== Casein kinase II subunit alpha 3 (CSNK2A3), Homo sapiens [Q8NEV1] ==

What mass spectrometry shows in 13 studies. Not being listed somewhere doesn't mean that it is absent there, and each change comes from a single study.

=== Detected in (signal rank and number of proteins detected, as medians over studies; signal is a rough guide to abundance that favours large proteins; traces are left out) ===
B-ALL cells [rank 210 of 1800 (1 study)]
trophectoderm-like cells [rank 810 of 8600 (1 study)]
medulloblastoma [rank 1100 of 7200 (1 study)]
ACH-3P cells [rank 660 of 2600 (1 study)]
C-33 A cells [rank 490 of 1400 (1 study)]
cortical plate [rank 680 of 2600 (1 study)]
ventricular zone [rank 780 of 2600 (1 study)]
Caki-1 cells [rank 960 of 2200 (1 study)]
differentiated neurons [rank 1200 of 3200 (1 study)]
lymph node [rank 1000 of 2000 (1 study)]
neuroepithelial stem cells [rank 1300 of 3200 (1 study)]
SiHa cells [rank 880 of 1400 (1 study)]
786-O cells [rank 1000 of 1600 (1 study)]
aortic smooth muscle cells [rank 2300 of 5300 (1 study)]
HepaRG cells [rank 1500 of 2200 (1 study)]
bronchial epithelial cells [rank 2400 of 3700 (1 study)]

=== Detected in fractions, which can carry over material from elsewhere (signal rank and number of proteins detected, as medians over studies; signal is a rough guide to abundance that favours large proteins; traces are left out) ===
MDA-MB-231 cells, extracellular vesicles [rank 490 of 2000 (1 study)]
HEK293 cells, soluble fraction [rank 900 of 4300 (1 study)]